**Caenorhabditis elegans sago-1 (Piwi-like protein) [A0A0T7CIX3]**

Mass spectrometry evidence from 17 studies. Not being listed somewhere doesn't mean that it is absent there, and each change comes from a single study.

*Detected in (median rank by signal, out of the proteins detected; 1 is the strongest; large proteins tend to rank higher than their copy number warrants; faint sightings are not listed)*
  young adult | rank 1800 of 5200 (2 studies, 930 to 2600)
  whole organism | rank 2000 of 4500 (2 studies, 2000 to 2100)
  dauer larva | rank 2000 of 3100 (1 study)
  whole body | rank 2600 of 5100 (3 studies, 2600 to 3100)
  whole animal | rank 2800 of 5000 (3 studies, 1800 to 3500)

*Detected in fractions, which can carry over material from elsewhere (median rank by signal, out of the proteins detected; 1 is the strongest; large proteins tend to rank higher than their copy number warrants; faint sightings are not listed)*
  whole-animal lysate, insoluble fraction | rank 610 of 2700 (1 study)
  whole animal, insoluble fraction | rank 1200 of 3900 (1 study)

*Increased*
  single whole adult Caenorhabditis elegans worms | adult day 10 vs adult day 1 | 3.8× (n=10)
  single whole adult Caenorhabditis elegans worms | adult day 5 vs adult day 1 | 2.3× (n=11)
  single whole adult Caenorhabditis elegans worms | adult day 10 vs adult day 5 | 1.6× (n=10)
  whole adult C. elegans worms | day 15 vs day 1 of adulthood, wild type | 1.8× (n=4)
  whole adult Caenorhabditis elegans worms fed E. coli HT115 | tif-1A RNAi vs control RNAi at adult day 12 | 1.8× (n=5)

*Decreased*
  whole daf-2(e1370) mutant Caenorhabditis elegans larvae | L3 larvae (exiting dauer) vs dauer larvae | 6.7× (n=3)
  soluble fraction of lysate from non-synchronized hsp-17 deletion Caenorhabditis elegans heated at 37 °C | added Sip1 vs no added chaperone | 1.6× (n=4)

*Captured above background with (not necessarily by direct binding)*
  antiserum co-immunoprecipitations from lysate of mixed-stage Caenorhabditis elegans worms | Sip1 pull-down vs pre-immune serum control, at 20 °C | 2.3× (n=3)
  antiserum co-immunoprecipitations from lysate of mixed-stage Caenorhabditis elegans worms | Hsp16.2 pull-down vs pre-immune serum control, at 20 °C | 2.5× (n=3)
  TurboID proximity-labelling pull-downs from adult Caenorhabditis elegans | TurboID::NPP-14 pull-down vs TurboID::PIE-1 3'UTR control | 3.1× (n=3)
  oligo(dT) pull-downs from young adult vhl-1(ok161) mutant Caenorhabditis elegans worms | UV-crosslinked vs non-crosslinked oligo(dT) capture, vhl-1(ok161) mutant | 61× (n=2)

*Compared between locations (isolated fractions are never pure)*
  Caenorhabditis elegans | gonad vs intestine, tissue pooled from five worms | quantified only in intestine, 5 worms (n=4)